## Sus scrofa Exo/endonuclease G (EXOG)

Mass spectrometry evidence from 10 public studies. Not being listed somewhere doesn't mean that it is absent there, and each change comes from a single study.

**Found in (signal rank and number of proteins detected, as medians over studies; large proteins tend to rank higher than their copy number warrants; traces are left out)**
- anterior pituitary cells: rank 1200 of 6400 (1 study)
- cecum: rank 960 of 3500 (1 study)
- heart: rank 1200 of 2400 (1 study)
- right ventricle: rank 2500 of 5000 (1 study)
- caudate nucleus: rank 2700 of 5100 (1 study)
- left ventricle: rank 2700 of 5000 (1 study)
- pancreatic ductal organoids: rank 3600 of 8300 (1 study)
- endometrium: rank 2800 of 5100 (1 study)
- pancreas: rank 3200 of 6500 (2 studies, 3100 to 3300)
- right atrium: rank 2900 of 5200 (1 study)
- left atrium: rank 3000 of 5200 (1 study)
- lung: rank 3600 of 6100 (1 study)